# VC_1480 DUF3634 domain-containing protein, Vibrio cholerae

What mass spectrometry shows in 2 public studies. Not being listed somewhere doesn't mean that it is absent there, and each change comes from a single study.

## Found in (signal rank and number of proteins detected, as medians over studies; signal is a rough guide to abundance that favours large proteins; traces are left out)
cultured cells | no. 1200 of 2200 (1 study)

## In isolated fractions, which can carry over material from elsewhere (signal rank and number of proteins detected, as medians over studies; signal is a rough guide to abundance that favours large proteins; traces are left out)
cultured cells, membranes | no. 460 of 1700 (1 study)

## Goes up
Vibrio cholerae cells; rpoN knockout vs wild type: 1.3-fold (n=4)